Membrane-associated (P200) proteome of etiolated Arabidopsis thaliana Col-0 hypocotyls (rows 1–181 of 908)

Wild-type Col-0 Arabidopsis seedlings were grown in darkness, and hypocotyls were homogenized and centrifuged at high speed. The pellet (P200) holds total membranes and membrane-associated proteins, including organelles and vesicles. These untreated wild-type seedlings are the baseline for studying ethylene responses, which depend on the signalling protein EIN2.

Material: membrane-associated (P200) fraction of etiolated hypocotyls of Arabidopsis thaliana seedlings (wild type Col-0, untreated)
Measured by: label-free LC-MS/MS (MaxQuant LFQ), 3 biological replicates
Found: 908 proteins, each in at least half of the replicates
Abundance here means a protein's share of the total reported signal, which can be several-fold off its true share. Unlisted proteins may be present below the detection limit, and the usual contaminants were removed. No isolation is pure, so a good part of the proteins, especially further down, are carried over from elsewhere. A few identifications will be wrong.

| gene | name | abundance (ppm) | found in | usual location |
| --- | --- | --- | --- | --- |
| CAT3 | Catalase-3 | 220000 | 3/3 | peroxisome |
| rbcL | Ribulose bisphosphate carboxylase large chain | 59000 | 3/3 | plastid and chloroplast |
| BGLU23 | Beta-glucosidase 23 | 31000 | 3/3 | endoplasmic reticulum |
| At5g08690/At5g08670/At5g08680 | ATP synthase subunit beta-2, mitochondrial | 22000 | 3/3 | mitochondrion |
| CRC | 12S seed storage protein CRC | 17000 | 3/3 | protein storage vacuole |
| PBP1 | PYK10-binding protein 1 | 16000 | 3/3 | cytoplasm |
| VHA-B1 | V-type proton ATPase subunit B1 | 14000 | 3/3 | vacuole |
| VHA-A | V-type proton ATPase catalytic subunit A | 14000 | 3/3 | vacuole |
| FBA8 | Fructose-bisphosphate aldolase 8, cytosolic | 11000 | 3/3 | cytoplasm and cytosol |
| At1g50010 | Putative tubulin alpha-2/alpha-4 chain | 10000 | 3/3 |  |
| GLL23 | Inactive GDSL esterase/lipase-like protein 23 | 8200 | 3/3 | endoplasmic reticulum |
| RCA | Ribulose bisphosphate carboxylase/oxygenase activase, chloroplastic | 7600 | 3/3 | plastid and chloroplast |
| GRF2 | 14-3-3-like protein GF14 omega | 7500 | 3/3 | nucleus and cytoplasm |
| PCAP1 | Plasma membrane-associated cation-binding protein 1 | 6700 | 3/3 | cell membrane and cytoplasm |
| RPSaA | Small ribosomal subunit protein uS2z | 6700 | 3/3 | cytoplasm |
| RBG8 | Glycine-rich RNA-binding protein 8 | 6000 | 3/3 | cytoplasm and nucleus |
| RBCS-2B/RBCS-3B | Ribulose bisphosphate carboxylase small subunit 2B, chloroplastic | 5900 | 3/3 | plastid and chloroplast |
| atpB | ATP synthase subunit beta, chloroplastic | 5800 | 3/3 | plastid and chloroplast |
| atpA | ATP synthase subunit alpha, chloroplastic | 5700 | 3/3 | plastid and chloroplast |
| CNX1 | Calnexin homolog 1 | 5600 | 3/3 | endoplasmic reticulum |
| RACK1A | Small ribosomal subunit protein RACK1z | 5500 | 3/3 | cytoplasm and nucleus |
| RPP2B | Large ribosomal subunit protein P2y | 5400 | 3/3 |  |
| GLT1 | Glutamate synthase 1 [NADH], chloroplastic | 5400 | 2/3 | plastid and chloroplast |
| GAPC2 | Glyceraldehyde-3-phosphate dehydrogenase GAPC2, cytosolic | 5300 | 3/3 | cytoplasm and nucleus |
| AT5G62700.1 |  | 5100 | 3/3 |  |
| ICL | Isocitrate lyase | 5100 | 3/3 | glyoxysome |
| JAL34 | Jacalin-related lectin 34 | 4500 | 3/3 |  |
| RBCS-1A | Ribulose bisphosphate carboxylase small subunit 1A, chloroplastic | 4500 | 3/3 | plastid and chloroplast |
| SAHH1 | Adenosylhomocysteinase 1 | 4500 | 3/3 |  |
| RGP2 | UDP-arabinopyranose mutase 2 | 4500 | 3/3 | cytoplasm and cytosol |
| FLA2 | Fasciclin-like arabinogalactan protein 2 | 4500 | 3/3 | cell membrane |
| psbB | Photosystem II CP47 reaction center protein | 4400 | 2/3 | plastid and chloroplast |
| MLS | Malate synthase | 4200 | 3/3 | glyoxysome |
| LHCB1.3 | Chlorophyll a-b binding protein 1, chloroplastic | 4100 | 3/3 | plastid and chloroplast |
| PDIL1-1 | Protein disulfide isomerase-like 1-1 | 3900 | 3/3 | endoplasmic reticulum and vacuole |
| HSP90-2 | Heat shock protein 90-2 | 3900 | 3/3 | cytoplasm |
| VHA-G1 | V-type proton ATPase subunit G1 | 3800 | 3/3 | cell membrane and vacuole |
| At2g44790 | Uclacyanin-2 | 3700 | 3/3 | cell membrane |
| CAM6/CAM7 | Calmodulin-6 | 3600 | 3/3 |  |
| At1g07930 | GTP binding Elongation factor Tu family protein | 3600 | 3/3 |  |
| GRF1 | 14-3-3-like protein GF14 chi | 3400 | 3/3 | nucleus and cytoplasm |
| HSP70-1 | Heat shock 70 kDa protein 1 | 3400 | 3/3 | cytoplasm and cytosol |
| PATL1 | Patellin-1 | 3300 | 3/3 | membrane and cytoplasm |
| PED1 | 3-ketoacyl-CoA thiolase 2, peroxisomal | 3100 | 3/3 | peroxisome and glyoxysome |
| AAC1 | ADP,ATP carrier protein 1, mitochondrial | 3100 | 3/3 | mitochondrion |
| BCA1 | Beta carbonic anhydrase 1, chloroplastic | 3000 | 3/3 | plastid and chloroplast |
| AVP1 | Pyrophosphate-energized vacuolar membrane proton pump 1 | 2900 | 3/3 | vacuole and endosome membrane |
| XTH4 | Xyloglucan endotransglucosylase/hydrolase protein 4 | 2900 | 3/3 | secreted and cell wall |
| MS1 | 5-methyltetrahydropteroyltriglutamate--homocysteine methyltransferase 1 | 2900 | 3/3 | cytoplasm and cytosol |
| RGP1 | UDP-arabinopyranose mutase 1 | 2900 | 3/3 | cytoplasm and cytosol |
| ANN1 | Annexin D1 | 2900 | 3/3 | cytoplasm and cytosol |
| LOS1 | Elongation factor 2 | 2800 | 3/3 | cytoplasm |
| COX5B-1 | Cytochrome c oxidase subunit 5b-1, mitochondrial | 2800 | 3/3 | mitochondrion |
| ACT7 | Actin-7 | 2800 | 3/3 | cytoplasm and cytoskeleton |
| AT5G44020.1 |  | 2800 | 3/3 |  |
| At3g52300 | ATP synthase subunit d, mitochondrial | 2800 | 3/3 | mitochondrion |
| BIP2 | Heat shock 70 kDa protein BIP2 | 2800 | 3/3 | endoplasmic reticulum and nucleus |
| AHA2 | ATPase 2, plasma membrane-type | 2800 | 3/3 | cell membrane |
| RBG7 | Glycine-rich RNA-binding protein 7 | 2700 | 3/3 | cytoplasm and nucleus |
| VHA-G2 | V-type proton ATPase subunit G2 | 2700 | 3/3 | vacuole |
| PGK1 | Phosphoglycerate kinase 1, chloroplastic | 2600 | 3/3 | plastid and chloroplast |
| At2g30930 | Expressed protein | 2500 | 3/3 |  |
| CDC48A/CDC48E/CDC48D | Cell division control protein 48 homolog A | 2500 | 3/3 | nucleus and cytoplasm |
| MDH1 | Malate dehydrogenase 1, cytoplasmic | 2400 | 3/3 | cytoplasm |
| FLA7 | Fasciclin-like arabinogalactan protein 7 | 2400 | 3/3 | cell membrane |
| CRA1 | 12S seed storage protein CRA1 | 2400 | 3/3 | protein storage vacuole |
| psbC | Photosystem II CP43 reaction center protein | 2400 | 3/3 | plastid and chloroplast |
| RPS21B | Small ribosomal subunit protein eS21z | 2400 | 3/3 |  |
| GRF3 | 14-3-3-like protein GF14 psi | 2400 | 3/3 | cytoplasm and nucleus |
| COX5B-2 | Cytochrome c oxidase subunit 5b-2, mitochondrial | 2300 | 3/3 | mitochondrion |
| At1g30230 | Elongation factor 1-delta 1 | 2300 | 3/3 |  |
| At5g19510 | Elongation factor 1-beta 2 | 2300 | 3/3 |  |
| CP29A | 29 kDa ribonucleoprotein, chloroplastic | 2300 | 3/3 | plastid and chloroplast |
| At5g52840 | Probable NADH dehydrogenase [ubiquinone] 1 alpha subcomplex subunit 5, mitochondrial | 2200 | 3/3 | mitochondrion |
| At2g21870 | Probable ATP synthase 24 kDa subunit, mitochondrial | 2200 | 3/3 | mitochondrion |
| TIP1-2 | Aquaporin TIP1-2 | 2200 | 3/3 | vacuole |
| PLDALPHA1 | Phospholipase D alpha 1 | 2200 | 3/3 | cytoplasm and cell membrane |
| LTPG1 | Non-specific lipid transfer protein GPI-anchored 1 | 2000 | 3/3 | cell membrane and secreted |
| ACT8/ACT2 | Actin-8 | 2000 | 3/3 | cytoplasm and cytoskeleton |
| NSP1 | Thiohydroximate-O-sulfate sulfur/sulfate-lyase (nitrile-forming) NSP1 | 2000 | 3/3 |  |
| CYTB5-D | Cytochrome B5 isoform D | 2000 | 3/3 | endoplasmic reticulum |
| SDH1-1/SDH1-2 | Succinate dehydrogenase [ubiquinone] flavoprotein subunit 1, mitochondrial | 1900 | 3/3 | mitochondrion |
| PAP6 | Plastid-lipid-associated protein 6, chloroplastic | 1900 | 3/3 | plastid and chloroplast |
| TKL-1 | Transketolase-1, chloroplastic | 1900 | 3/3 | plastid and chloroplast |
| RPS12C | Small ribosomal subunit protein eS12y | 1900 | 3/3 |  |
| NAI2 | TSA1-like protein | 1900 | 3/3 | endoplasmic reticulum |
| RPP3B | Large ribosomal subunit protein P3y | 1900 | 3/3 |  |
| PSBO1 | Oxygen-evolving enhancer protein 1-1, chloroplastic | 1900 | 3/3 | plastid and chloroplast |
| CRT1 | Calreticulin-1 | 1900 | 3/3 | endoplasmic reticulum |
| RD21B | Probable cysteine protease RD21B | 1900 | 3/3 |  |
| VHA-d1/VHA-d2 | V-type proton ATPase subunit d1 | 1900 | 3/3 | vacuole |
| CYC1-1 | Cytochrome c1 1, heme protein, mitochondrial | 1900 | 3/3 | mitochondrion |
| AT1G15820.1 |  | 1800 | 3/3 |  |
| PSBP1 | Oxygen-evolving enhancer protein 2-1, chloroplastic | 1800 | 3/3 | plastid and chloroplast |
| RABD2B | Ras-related protein RABD2b | 1800 | 3/3 | Golgi |
| TRX3 | Thioredoxin H3 | 1800 | 3/3 | cytoplasm |
| SHM4 | Serine hydroxymethyltransferase 4 | 1800 | 3/3 | cytoplasm |
| CSP2 | Cold shock protein 2 | 1800 | 3/3 | cytoplasm and nucleus |
| FLA9 | Fasciclin-like arabinogalactan protein 9 | 1700 | 3/3 | cell membrane |
| RPL12C/RPL12A | Large ribosomal subunit protein bL12cx | 1700 | 3/3 | plastid and chloroplast |
| At1g53240 | Malate dehydrogenase 1, mitochondrial | 1700 | 3/3 | mitochondrion |
| ERD14 | Dehydrin ERD14 | 1700 | 3/3 |  |
| EMB1467 | NADH dehydrogenase [ubiquinone] iron-sulfur protein 1, mitochondrial | 1700 | 3/3 | mitochondrion |
| APX1 | L-ascorbate peroxidase 1, cytosolic | 1700 | 3/3 | cytoplasm |
| FBA2 | Fructose-bisphosphate aldolase 2, chloroplastic | 1600 | 3/3 | plastid and chloroplast |
| VHA-a3 | V-type proton ATPase subunit a3 | 1600 | 3/3 | vacuole |
| DGR2 | Protein DUF642 L-GALACTONO-1,4-LACTONE-RESPONSIVE GENE 2 | 1600 | 3/3 | secreted and cell wall |
| CAT2 | Catalase-2 | 1600 | 3/3 | cytoplasm and cytosol |
| RPS8A | Small ribosomal subunit protein eS8z | 1600 | 3/3 |  |
| RPS12A | Small ribosomal subunit protein eS12z | 1600 | 3/3 |  |
| RPP0B/RPP0C/RPP0A | Large ribosomal subunit protein uL10y | 1600 | 3/3 |  |
| GRF6 | 14-3-3-like protein G-BOX factor 14 lambda | 1600 | 3/3 | nucleus and cell membrane |
| CYTB5-E | Cytochrome b5 isoform E | 1500 | 3/3 | cell membrane and endoplasmic reticulum |
| RPS27AC | Ubiquitin-ribosomal protein eS31x fusion protein | 1500 | 3/3 | cytoplasm and nucleus |
| XYL1 | Alpha-xylosidase 1 | 1500 | 3/3 | secreted and cell wall |
| SAM2 | S-adenosylmethionine synthase 2 | 1500 | 3/3 | cytoplasm |
| GAPA1 | Glyceraldehyde-3-phosphate dehydrogenase GAPA1, chloroplastic | 1500 | 3/3 | plastid and chloroplast |
| PDIL2-1 | Protein disulfide-isomerase like 2-1 | 1500 | 3/3 | endoplasmic reticulum |
| VHA-C | V-type proton ATPase subunit C | 1400 | 3/3 | vacuole |
| RD21A | Cysteine proteinase RD21A | 1400 | 3/3 | vacuole and Golgi |
| GRF8 | 14-3-3-like protein G-BOX factor 14 kappa | 1400 | 3/3 | nucleus and cytoplasm |
| ENO2 | Bifunctional enolase 2/transcriptional activator | 1400 | 3/3 | cytoplasm and cytosol |
| APA1 | Aspartic proteinase A1 | 1400 | 3/3 | vacuole |
| MPPbeta | Probable mitochondrial-processing peptidase subunit beta, mitochondrial | 1400 | 3/3 | mitochondrion |
| UCR1-1/UCR1-2 | Cytochrome b-c1 complex subunit Rieske-1, mitochondrial | 1400 | 3/3 | mitochondrion |
| PHOT1 | Phototropin-1 | 1400 | 3/3 | cell membrane and cytoplasm |
| LHCB2.2/LHCB2.1/LHCB2.4 | Chlorophyll a-b binding protein 2.2, chloroplastic | 1400 | 3/3 | plastid and chloroplast |
| ADK1 | Adenosine kinase 1 | 1300 | 3/3 |  |
| ADF3 | Actin-depolymerizing factor 3 | 1300 | 3/3 | cytoplasm and cytoskeleton |
| ANN2 | Annexin D2 | 1300 | 3/3 | cytoplasm and cytosol |
| RPP1A | Large ribosomal subunit protein P1w | 1300 | 3/3 |  |
| AT3G53990.1 |  | 1300 | 3/3 |  |
| RPP2A | Large ribosomal subunit protein P2z | 1300 | 3/3 |  |
| PCK1 | Phosphoenolpyruvate carboxykinase (ATP) 1 | 1300 | 3/3 | cytoplasm |
| PATL2 | Patellin-2 | 1300 | 3/3 | membrane and cytoplasm |
| MFP2 | Peroxisomal fatty acid beta-oxidation multifunctional protein MFP2 | 1200 | 3/3 | glyoxysome and peroxisome |
| CHC1 | Clathrin heavy chain 1 | 1200 | 3/3 | cytoplasmic vesicle membrane and membrane |
| GLN2 | Glutamine synthetase, chloroplastic/mitochondrial | 1200 | 3/3 | plastid and chloroplast |
| CPN60A1 | Chaperonin 60 subunit alpha 1, chloroplastic | 1200 | 3/3 | plastid and chloroplast |
| At4g23670 | Bet v I/Major latex protein domain-containing protein | 1200 | 3/3 |  |
| AT5G19780.1 |  | 1100 | 3/3 |  |
| At1g14950 | (thale cress) hypothetical protein | 1100 | 3/3 |  |
| FDH1 | Formate dehydrogenase, chloroplastic/mitochondrial | 1100 | 3/3 | mitochondrion and plastid |
| At5g13450 | ATP synthase subunit O, mitochondrial | 1100 | 3/3 | mitochondrion |
| ASNAP2 | Alpha-soluble NSF attachment protein 2 | 1100 | 3/3 | membrane |
| PORB | Protochlorophyllide reductase B, chloroplastic | 1100 | 3/3 | plastid and chloroplast |
| TGG1 | Myrosinase 1 | 1100 | 3/3 | vacuole |
| TUBB9 | Tubulin beta-9 chain | 1100 | 3/3 | cytoplasm and cytoskeleton |
| At2g32240 | At2g32240/F22D22.1 | 1100 | 3/3 |  |
| PRF2 | Profilin-2 | 1100 | 3/3 | cytoplasm and cytoskeleton |
| JAL33 | Jacalin-related lectin 33 | 1100 | 3/3 |  |
| CRT2 | Calreticulin-2 | 1100 | 3/3 | endoplasmic reticulum |
| CTIMC | Triosephosphate isomerase, cytosolic | 1000 | 3/3 | cytoplasm and mitochondrion |
| EIF4A1 | Eukaryotic initiation factor 4A-1 | 1000 | 3/3 | cytoplasm |
| LHCB5 | Chlorophyll a-b binding protein CP26, chloroplastic | 1000 | 2/3 | plastid and chloroplast |
| BCA2 | Beta carbonic anhydrase 2, chloroplastic | 990 | 3/3 | plastid and chloroplast |
| SYP132 | Syntaxin-132 | 990 | 3/3 | cell membrane |
| OBAP2A | Oil body-associated protein 2A | 950 | 3/3 |  |
| VHA-E1 | V-type proton ATPase subunit E1 | 950 | 3/3 | vacuole |
| AT2S4 | 2S seed storage protein 4 | 940 | 3/3 |  |
| XTH8 | Probable xyloglucan endotransglucosylase/hydrolase protein 8 | 930 | 3/3 | secreted and cell wall |
| SKU5 | Monocopper oxidase-like protein SKU5 | 930 | 3/3 | secreted and cell wall |
| DIM | Delta(24)-sterol reductase | 920 | 3/3 | microsome membrane |
| FLA8 | Fasciclin-like arabinogalactan protein 8 | 920 | 3/3 | cell membrane |
| VHA-D | V-type proton ATPase subunit D | 910 | 3/3 | vacuole |
| BAS1 | 2-Cys peroxiredoxin BAS1, chloroplastic | 900 | 3/3 | plastid and chloroplast |
| GRF10 | 14-3-3-like protein GF14 epsilon | 900 | 3/3 | nucleus and cytoplasm |
| SDH5 | Succinate dehydrogenase subunit 5, mitochondrial | 890 | 3/3 | mitochondrion |
| PER45 | Peroxidase 45 | 890 | 3/3 | secreted |
| PSBQ1 | Oxygen-evolving enhancer protein 3-1, chloroplastic | 870 | 3/3 | plastid and chloroplast |
| GLO1 | Glycolate oxidase 1 | 870 | 2/3 | peroxisome |
| RPL5A | Large ribosomal subunit protein uL18z | 870 | 3/3 | cytoplasm and nucleus |
| GRF4 | 14-3-3-like protein GF14 phi | 860 | 3/3 | nucleus and cytoplasm |
| PGM1 | 2,3-bisphosphoglycerate-independent phosphoglycerate mutase 1 | 860 | 3/3 | cytoplasm |
| P23-1 | Co-chaperone protein p23-1 | 860 | 3/3 | cytoplasm and nucleus |
| BDX | Protein BIIDXI | 860 | 3/3 | secreted and cell wall |
| BGLU19 | Beta-glucosidase 19 | 860 | 3/3 | endoplasmic reticulum |
| At3g05900 | Uncharacterized protein | 850 | 3/3 |  |
| NIT1 | Nitrilase 1 | 850 | 3/3 |  |
| PLAT2 | PLAT domain-containing protein 2 | 840 | 3/3 | endoplasmic reticulum |
| CPN60B1 | Chaperonin 60 subunit beta 1, chloroplastic | 830 | 3/3 | plastid and chloroplast |

Catalase-3 leads the list, and glyoxylate-cycle enzymes (isocitrate lyase, malate synthase) and peroxisomal thiolase PED1 are also present, consistent with storage lipid breakdown in young dark-grown seedlings. Membrane transporters such as V-ATPase subunits, the vacuolar pyrophosphatase AVP1 and aquaporin PIP2-1 sit alongside soluble enzymes like cytosolic aldolase and GAPC2, as expected for a crude pellet. Residual seed storage protein CRC and Rubisco subunits are also detected despite growth in darkness.